# Polar metabolites in untreated human SEM leukemia cells

SEM is a human B-cell acute lymphoblastic leukemia cell line. The cells were grown for two weeks in standard RPMI-1640 medium with serum, receiving only vehicle, as the baseline for a copper-chelation study. Small polar metabolites were extracted in methanol and measured by HILIC LC-MS with positive/negative polarity switching.

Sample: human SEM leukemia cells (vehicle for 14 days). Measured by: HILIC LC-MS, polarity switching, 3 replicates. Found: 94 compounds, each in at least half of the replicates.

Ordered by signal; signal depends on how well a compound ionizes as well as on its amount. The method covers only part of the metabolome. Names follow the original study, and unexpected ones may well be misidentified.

| rank | metabolite |
| --- | --- |
| 1 | Phosphocholine |
| 2 | Glutamine |
| 3 | Proline |
| 4 | Glycerophosphocholine |
| 5 | Asparagine |
| 6 | Arginine |
| 7 | Glutamic acid |
| 8 | Betaine |
| 9 | Isoleucine |
| 10 | Pantothenic acid |
| 11 | Lactic acid |
| 12 | Histidine |
| 13 | Glutathione |
| 14 | Methionine |
| 15 | Citric acid |
| 16 | Tyrosine |
| 17 | ATP |
| 18 | myo-Inositol |
| 19 | Creatine |
| 20 | Taurine |
| 21 | Carnitine |
| 22 | S-Adenosylmethionine |
| 23 | Palmitic acid |
| 24 | Threonine |
| 25 | Tryptophan |
| 26 | NAD+ |
| 27 | Sarcosine |
| 28 | Alanine |
| 29 | Methionine sulfoxide |
| 30 | CAR 2:0 |
| 31 | CAR 4:0 |
| 32 | GABA |
| 33 | UTP |
| 34 | Pyridoxine |
| 35 | ADP |
| 36 | Hypotaurine |
| 37 | UDP-GlcNAc |
| 38 | Creatinine |
| 39 | Serine |
| 40 | Ornithine |
| 41 | Nicotinamide |
| 42 | Fumaric acid |
| 43 | Glyceric acid |
| 44 | 2-Oxoglutaric acid |
| 45 | Aspartic acid |
| 46 | beta-Alanine |
| 47 | 3-Methyl-2-oxovaleric acid |
| 48 | CTP |
| 49 | Succinic acid |
| 50 | Citrulline |
| 51 | Lysine |
| 52 | Cystathionine |
| 53 | Ureidosuccinic acid |
| 54 | NADH |
| 55 | GTP |
| 56 | Glycerol 3-phosphate |
| 57 | Argininosuccinic acid |
| 58 | Glycine |
| 59 | Asymmetric dimethylarginine |
| 60 | N-Acetylglutamic acid |
| 61 | S-Adenosylhomocysteine |
| 62 | 5'-Methylthioadenosine |
| 63 | UDP |
| 64 | Mannose |
| 65 | cis-Aconitic acid |
| 66 | CAR 3:0 |
| 67 | Acetyl-CoA |
| 68 | NADPH |
| 69 | DHAP |
| 70 | Glyceraldehyde 3-phosphate |
| 71 | GDP |
| 72 | Uric acid |
| 73 | Carnosine |
| 74 | dTMP |
| 75 | Glutathione disulfide |
| 76 | Fructose 6-phosphate or Glucose 1-phosphate |
| 77 | 3-Phosphoglyceric acid |
| 78 | Dihydroorotic acid |
| 79 | Sedoheptulose 7-phosphate |
| 80 | FAD |
| 81 | CDP |
| 82 | AMP |
| 83 | Phosphocreatine |
| 84 | Fructose 1,6-bisphosphate |
| 85 | Phosphoethanolamine |
| 86 | Phosphoenolpyruvic acid |
| 87 | IMP |
| 88 | NADP+ |
| 89 | UMP |
| 90 | GMP |
| 91 | Glucose 6-phosphate |
| 92 | CDP-choline |
| 93 | CMP |
| 94 | Cytidine |

Phosphocholine and glycerophosphocholine, choline metabolites linked to the membrane lipid phosphatidylcholine, rank near the top alongside glutamine, proline and asparagine.